**Vibrio cholerae VC_2067 MinD-related protein [Q9KQD3]**

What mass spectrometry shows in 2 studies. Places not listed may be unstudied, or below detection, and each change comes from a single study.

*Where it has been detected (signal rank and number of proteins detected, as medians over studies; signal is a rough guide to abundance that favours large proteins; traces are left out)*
* cultured cells [rank 950 of 2200 (1 study)]

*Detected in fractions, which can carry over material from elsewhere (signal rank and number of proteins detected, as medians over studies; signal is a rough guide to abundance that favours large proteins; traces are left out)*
* cultured cells, membranes [rank 360 of 1700 (1 study)]

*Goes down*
* rpoN knockout vs wild type, in Vibrio cholerae cells: 1.5x (n=4)
* rpoN knockout vs parent strain, in Vibrio cholerae N16961 cells: 1.8x (n=4)